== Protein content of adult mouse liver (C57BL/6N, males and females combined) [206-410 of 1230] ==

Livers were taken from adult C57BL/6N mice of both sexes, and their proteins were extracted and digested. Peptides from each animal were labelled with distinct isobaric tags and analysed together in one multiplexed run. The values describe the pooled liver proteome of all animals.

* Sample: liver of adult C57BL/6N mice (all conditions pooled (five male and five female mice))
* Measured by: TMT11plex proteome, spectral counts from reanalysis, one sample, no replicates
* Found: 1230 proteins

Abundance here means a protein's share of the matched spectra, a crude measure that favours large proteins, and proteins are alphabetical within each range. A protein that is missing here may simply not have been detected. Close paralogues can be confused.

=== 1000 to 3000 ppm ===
* Arylacetamide deacetylase (Aadac)
* Acetyl-CoA acetyltransferase, cytosolic (Acat2)
* Acetyl-coenzyme A synthetase, cytoplasmic (Acss2)
* Alpha-actinin-4 (Actn4)
* Alanine--glyoxylate aminotransferase (Agxt)
* Alanine--glyoxylate aminotransferase 2, mitochondrial (Agxt2)
* Adenylate kinase 2, mitochondrial (Ak2)
* GTP:AMP phosphotransferase AK3, mitochondrial (Ak3)
* Aldo-keto reductase family 1 member C13 (Akr1c13)
* Delta-aminolevulinic acid dehydratase (Alad)
* Aldehyde dehydrogenase, cytosolic 1 (Aldh1a7)
* Aldehyde dehydrogenase family 3 member A2 (Aldh3a2)
* Fructose-bisphosphate aldolase A (Aldoa)
* Probable imidazolonepropionase (Amdhd1)
* ATP synthase peripheral stalk subunit b, mitochondrial (Atp5pb)
* Bile acid-CoA:amino acid N-acyltransferase (Baat)
* Serine hydrolase BPHL (Bphl)
* Calnexin (Canx)
* T-complex protein 1 subunit zeta (Cct6a)
* Cofilin-1 (Cfl1)
* Choline dehydrogenase, mitochondrial (Chdh)
* Carnitine O-palmitoyltransferase 1, liver isoform (Cpt1a)
* Beta-crystallin A1 (Cryba1)
* Citrate synthase, mitochondrial (Cs)
* Cysteine sulfinic acid decarboxylase (Csad)
* NADH-cytochrome b5 reductase 3 (Cyb5r3)
* Cytochrome P450 1A2 (Cyp1a2)
* Sterol 26-hydroxylase, mitochondrial (Cyp27a1)
* Cytochrome P450 2C40 (Cyp2c40)
* Cytochrome P450 2D9 (Cyp2d9)
* Acyl-CoA-binding protein (Dbi)
* Lipoamide acyltransferase component of branched-chain alpha-keto acid dehydrogenase complex, mitochondrial (Dbt)
* 2,4-dienoyl-CoA reductase [(3E)-enoyl-CoA-producing], mitochondrial (Decr1)
* Dihydrolipoyllysine-residue acetyltransferase component of pyruvate dehydrogenase complex, mitochondrial (Dlat)
* Dihydrolipoyl dehydrogenase, mitochondrial (Dld)
* Enoyl-CoA hydratase, mitochondrial (Echs1)
* Elongation factor 1-gamma (Eef1g)
* Eukaryotic initiation factor 4A-I (Eif4a1)
* Farnesyl pyrophosphate synthase (Fdps)
* Flavin-containing monooxygenase 3 (Fmo3)
* 1,4-alpha-glucan-branching enzyme (Gbe1)
* Rab GDP dissociation inhibitor beta (Gdi2)
* Glycine dehydrogenase (decarboxylating), mitochondrial (Gldc)
* Glycine N-acyltransferase-like protein (Gm4952)
* Glutathione peroxidase 1 (Gpx1)
* Glutathione S-transferase omega-1 (Gsto1)
* Glutathione S-transferase theta-1 (Gstt1)
* Glutathione S-transferase theta-3 (Gstt3)
* L-gulonolactone oxidase (Gulo)
* 3-hydroxyisobutyryl-CoA hydrolase, mitochondrial (Hibch)
* Hydroxymethylglutaryl-CoA lyase, mitochondrial (Hmgcl)
* Heterogeneous nuclear ribonucleoprotein K (Hnrnpk)
* 3-hydroxyacyl-CoA dehydrogenase type-2 (Hsd17b10)
* Hypoxia up-regulated protein 1 (Hyou1)
* Indolethylamine N-methyltransferase (Inmt)
* Isovaleryl-CoA dehydrogenase, mitochondrial (Ivd)
* Kynurenine--oxoglutarate transaminase 3 (Kyat3)
* Leucine-rich PPR motif-containing protein, mitochondrial (Lrpprc)
* Amine oxidase [flavin-containing] B (Maob)
* Murinoglobulin-1 (Mug1)
* Protein NDRG2 (Ndrg2)
* NADH-ubiquinone oxidoreductase 75 kDa subunit, mitochondrial (Ndufs1)
* Polyadenylate-binding protein 1 (Pabpc1)
* Bifunctional 3'-phosphoadenosine 5'-phosphosulfate synthase 2 (Papss2)
* Phenazine biosynthesis-like domain-containing protein 2 (Pbld2)
* Protein disulfide-isomerase A6 (Pdia6)
* Prohibitin-2 (Phb2)
* Peroxisomal sarcosine oxidase (Pipox)
* Pyruvate kinase PKM (Pkm)
* Inorganic pyrophosphatase (Ppa1)
* Pregnancy zone protein (Pzp)
* Small ribosomal subunit protein RACK1 (Rack1)
* Radixin (Rdx)
* 2-iminobutanoate/2-iminopropanoate deaminase (Rida)
* Large ribosomal subunit protein uL3 (Rpl3)
* Large ribosomal subunit protein uL4 (Rpl4)
* Small ribosomal subunit protein uS5 (Rps2)
* Small ribosomal subunit protein uS3 (Rps3)
* Small ribosomal subunit protein eS1 (Rps3a)
* Small ribosomal subunit protein uS2 (Rpsa)
* Succinate dehydrogenase [ubiquinone] iron-sulfur subunit, mitochondrial (Sdhb)
* L-serine dehydratase/L-threonine deaminase (Sds)
* Protein transport protein Sec31A (Sec31a)
* Stress-induced-phosphoprotein 1 (Stip1)
* Sulfotransferase 2A8 (Sult2a8)
* Thiol S-methyltransferase TMT1B (Tmt1b)
* Heat shock protein 75 kDa, mitochondrial (Trap1)
* Elongation factor Tu, mitochondrial (Tufm)
* UDP-glucuronosyltransferase 1A1 (Ugt1a1)
* UDP-glucuronosyltransferase 1A7 (Ugt1a7)
* UDP-glucuronosyltransferase (Ugt2b1)
* Cytochrome b-c1 complex subunit 1, mitochondrial (Uqcrc1)
* 14-3-3 protein zeta/delta (Ywhaz)

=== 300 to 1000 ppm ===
* Alanine--tRNA ligase, cytoplasmic (Aars1)
* Bile salt export pump (Abcb11)
* ATP-binding cassette sub-family D member 3 (Abcd3)
* Putative protein-lysine deacylase ABHD14B (Abhd14b)
* Acyl-CoA dehydrogenase family member 11 (Acad11)
* Peroxisomal acyl-coenzyme A oxidase 2 (Acox2)
* Acyl-coenzyme A synthetase ACSM5, mitochondrial (Acsm5)
* Aldo-keto reductase family 1, member C19 (Akr1c19)
* Aflatoxin B1 aldehyde reductase member 2 (Akr7a2)
* Pancreatic alpha-amylase 2a5 (Amy2a5)
* AP-2 complex subunit alpha-2 (Ap2a2)
* Apolipoprotein A-I (Apoa1)
* ATP synthase F(1) complex subunit gamma, mitochondrial (Atp5f1c)
* ATP synthase peripheral stalk subunit OSCP, mitochondrial (Atp5po)
* 2-oxoisovalerate dehydrogenase subunit alpha, mitochondrial (Bckdha)
* 2-oxoisovalerate dehydrogenase subunit beta, mitochondrial (Bckdhb)
* D-beta-hydroxybutyrate dehydrogenase, mitochondrial (Bdh1)
* Carbonyl reductase [NADPH] 1 (Cbr1)
* Cystathionine beta-synthase (Cbs)
* T-complex protein 1 subunit gamma (Cct3)
* T-complex protein 1 subunit delta (Cct4)
* Catechol O-methyltransferase (Comt)
* Coatomer subunit alpha (Copa)
* Atypical kinase COQ8A, mitochondrial (Coq8a)
* Cytochrome c oxidase subunit 4 isoform 1, mitochondrial (Cox4i1)
* Peroxisomal carnitine O-octanoyltransferase (Crot)
* Beta-crystallin B2 (Crybb2)
* Quinone oxidoreductase (Cryz)
* Cytochrome P450 2A5 (Cyp2a5)
* Cytochrome P450 2C70 (Cyp2c70)
* Cytochrome P450 3A13 (Cyp3a13)
* Aspartate--tRNA ligase, cytoplasmic (Dars1)
* N(G),N(G)-dimethylarginine dimethylaminohydrolase 1 (Ddah1)
* Trans-1,2-dihydrobenzene-1,2-diol dehydrogenase (Dhdh)
* Destrin (Dstn)
* Delta(3,5)-Delta(2,4)-dienoyl-CoA isomerase, mitochondrial (Ech1)
* Enoyl-CoA hydratase domain-containing protein 3, mitochondrial (Echdc3)
* Enoyl-CoA delta isomerase 1, mitochondrial (Eci1)
* Beta-enolase (Eno3)
* Bifunctional glutamate/proline--tRNA ligase (Eprs1)
* S-formylglutathione hydrolase (Esd)
* Flavin-containing monooxygenase 1 (Fmo1)
* Glutaryl-CoA dehydrogenase, mitochondrial (Gcdh)
* Glucokinase regulatory protein (Gckr)
* Glutamate--cysteine ligase catalytic subunit (Gclc)
* Lactoylglutathione lyase (Glo1)
* Alanine aminotransferase 2 (Gpt2)
* Glyoxylate reductase/hydroxypyruvate reductase (Grhpr)
* Glutathione S-transferase A2 (Gsta2)
* Glutathione S-transferase kappa 1 (Gstk1)
* 3-hydroxyisobutyrate dehydrogenase, mitochondrial (Hibadh)
* Heterogeneous nuclear ribonucleoproteins A2/B1 (Hnrnpa2b1)
* Heterogeneous nuclear ribonucleoprotein U (Hnrnpu)
* Heat shock 70 kDa protein 4 (Hspa4)
* 10 kDa heat shock protein, mitochondrial (Hspe1)
* MICOS complex subunit Mic60 (Immt)
* Kynurenine 3-monooxygenase (Kmo)
* Plastin-2 (Lcp1)
* Mitochondrial proton/calcium exchanger protein (Letm1)
* Methylcrotonoyl-CoA carboxylase subunit alpha, mitochondrial (Mccc1)
* Methylcrotonoyl-CoA carboxylase beta chain, mitochondrial (Mccc2)
* Microsomal glutathione S-transferase 1 (Mgst1)
* Mitochondrial amidoxime-reducing component 1 (Mtarc1)
* Mitochondrial amidoxime reducing component 2 (Mtarc2)
* Cytochrome c oxidase subunit 2 (Mtco2)
* Nucleolin (Ncl)
* NADH dehydrogenase [ubiquinone] 1 alpha subcomplex subunit 10, mitochondrial (Ndufa10)
* NADH dehydrogenase [ubiquinone] 1 alpha subcomplex subunit 9, mitochondrial (Ndufa9)
* NADH dehydrogenase [ubiquinone] flavoprotein 1, mitochondrial (Ndufv1)
* Omega-amidase NIT2 (Nit2)
* Nucleoside diphosphate kinase B (Nme2)
* Parkinson disease protein 7 homolog (Park7)
* Poly(rC)-binding protein 1 (Pcbp1)
* Profilin-1 (Pfn1)
* Phosphoglycerate mutase 1 (Pgam1)
* Plastin-3 (Pls3)
* Purine nucleoside phosphorylase (Pnp)
* Serum paraoxonase/arylesterase 1 (Pon1)
* Peroxiredoxin-2 (Prdx2)
* Peroxiredoxin-5, mitochondrial (Prdx5)
* Proteasome activator complex subunit 1 (Psme1)
* Proteasome activator complex subunit 2 (Psme2)
* Ester hydrolase C11orf54 homolog (Q91V76)
* Dihydropteridine reductase (Qdpr)
* Large ribosomal subunit protein eL6 (Rpl6)
* Large ribosomal subunit protein eL8 (Rpl7a)
* Large ribosomal subunit protein uL2 (Rpl8)
* Large ribosomal subunit protein uL10 (Rplp0)
* Dolichyl-diphosphooligosaccharide--protein glycosyltransferase subunit 2 (Rpn2)
* Small ribosomal subunit protein eS4 (Rps4x)
* Small ribosomal subunit protein eS6 (Rps6)
* Small COPII coat GTPase SAR1B (Sar1b)
* Protein transport protein Sec23A (Sec23a)
* Tricarboxylate transport protein, mitochondrial (Slc25a1)
* Mitochondrial ornithine transporter 1 (Slc25a15)
* Solute carrier family 25 member 3 (Slc25a3)
* Sepiapterin reductase (Spr)
* Succinate--CoA ligase [ADP/GDP-forming] subunit alpha, mitochondrial (Suclg1)
* Sulfotransferase 1 family member D1 (Sult1d1)
* Sulfotransferase 2A1 (Sult2a1)
* Transaldolase (Taldo1)
* Tropomyosin 3, related sequence 7 (Tpm3-rs7)
* Tetratricopeptide repeat protein 38 (Ttc38)
* Alpha-tocopherol transfer protein (Ttpa)
* UDP-glucuronosyltransferase 2A3 (Ugt2a3)
* UDP-glucuronosyltransferase (Ugt2b34)
* UDP-glucuronosyltransferase (Ugt2b36)
* UDP-glucuronosyltransferase 3A2 (Ugt3a2)
* Cytochrome b-c1 complex subunit Rieske, mitochondrial (Uqcrfs1)
* Vinculin (Vcl)
* Non-selective voltage-gated ion channel VDAC1 (Vdac1)
* 14-3-3 protein epsilon (Ywhae)